# lqfR Liquid facets-Related, isoform D, Drosophila melanogaster

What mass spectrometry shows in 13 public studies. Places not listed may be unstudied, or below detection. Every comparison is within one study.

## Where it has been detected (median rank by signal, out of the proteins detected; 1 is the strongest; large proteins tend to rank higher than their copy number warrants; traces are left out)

S2R+ cells — #640 of 4200 (1 study)
testis — #1400 of 5700 (1 study)
midgut — #1300 of 2400 (1 study)
head — #2500 of 5800 (2 studies, 2500 to 2600)
whole body — #2400 of 4900 (2 studies, 1700 to 3100)
prepupa — #3000 of 6900 (1 study)
larva — #2700 of 5100 (2 studies)

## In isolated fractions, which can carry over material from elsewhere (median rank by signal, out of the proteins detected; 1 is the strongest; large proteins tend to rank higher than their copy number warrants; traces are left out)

S2 cells, lipid droplets — #850 of 4100 (1 study)

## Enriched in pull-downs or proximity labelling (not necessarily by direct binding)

cytosolic V5-TurboID vs lacZ without TurboID [NeutrAvidin pull-downs of biotinylated proteins from fat body of Drosophila melanogaster larvae 6 h after wing imaginal disc ablation]: 15x (n=3)
Golgi Mgat2-TurboID vs lacZ without TurboID [NeutrAvidin pull-downs of biotinylated proteins from fat body of non-ablated Drosophila melanogaster larvae, sampled at the 0 h time point]: 2.9x (n=3)
cytosolic V5-TurboID vs lacZ without TurboID [NeutrAvidin pull-downs of biotinylated proteins from fat body of non-ablated Drosophila melanogaster larvae, sampled at the 0 h time point]: 81x (n=3)
Golgi Mgat2-TurboID vs lacZ without TurboID [NeutrAvidin pull-downs of biotinylated proteins from fat body of non-ablated Drosophila melanogaster larvae, sampled at the 6 h time point]: quantified only in Golgi Mgat2-TurboID (n=3)
dSTING-MiniTurbo pull-down vs EGFP control [streptavidin pull-downs of biotinylated proteins from Drosophila S2 cells]: 4.6x (n=6)
MIM-Emerald pull-down vs yw control pull-down [anti-GFP pull-downs from salivary glands of third instar Drosophila melanogaster larvae]: 4x (n=4)
Cmb:GFP with GFP nanobody-TurboID vs flies without Cmb:GFP [streptavidin pull-downs from testes lysates of Drosophila expressing GFP nanobody-TurboID]: 3.3x (n=3)